TG 62:12

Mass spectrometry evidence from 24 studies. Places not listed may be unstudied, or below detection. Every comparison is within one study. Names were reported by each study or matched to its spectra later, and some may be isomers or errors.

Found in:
- liver (Mus musculus) — 4 studies
- blood plasma (Homo sapiens) — 3 studies
- heart (Mus musculus) — 2 studies
- retina (Mus musculus) — 2 studies
- Huh-7 Lok cells (Homo sapiens) — 1 study
- blood serum (Homo sapiens) — 1 study
- BT-549 cells (Homo sapiens) — 1 study
- prostate (Homo sapiens) — 1 study
- hepatocytes (Homo sapiens) — 1 study
- frontal cortex (Homo sapiens) — 1 study
- Hep3B cells (Homo sapiens) — 1 study
- juvenile whole animal (Metacarcinus magister) — 1 study
- dorsal root ganglion (Mus musculus) — 1 study
- sciatic nerve (Mus musculus) — 1 study
- blood plasma (Mus musculus) — 1 study
- kidney (Mus musculus) — 1 study
- blood serum (Mus musculus) — 1 study
- cerebral cortex (Mus musculus) — 1 study
- blood plasma (Rattus norvegicus) — 1 study
- supraspinatus muscle (Rattus norvegicus) — 1 study

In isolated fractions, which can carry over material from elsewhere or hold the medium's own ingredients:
- frontal cortex, extracellular vesicles (Homo sapiens) — 1 study

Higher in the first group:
- blood plasma of male C57BL/6 mice; high-fat diet vs control diet, at 24 weeks: 1.9× (n=8)
- human Hep3B cells expressing wild-type PNPLA3; oleic acid (24 h) vs basal medium, in wild-type PNPLA3 cells: 4.8× (n=12)
- human Hep3B cells expressing PNPLA3(I148M); oleic acid (24 h) vs basal medium, in PNPLA3(I148M) cells: 3.4× (n=12)
- liver of TgL and TgLC transgenic mice injected with tamoxifen; TgLC (tamoxifen-induced LIF) vs TgL control, both fed: 2.3× (n=8)
- sciatic nerve of mice; db/db diabetic vs db/m control: 2.4× (n=10)
- left supraspinatus muscle of rats; 60 days after rotator cuff tear vs before tear: 5× (n=5)

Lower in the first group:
- cultured primary human hepatocytes; fatty acid-enriched medium vs untreated: 3.1× (n=4)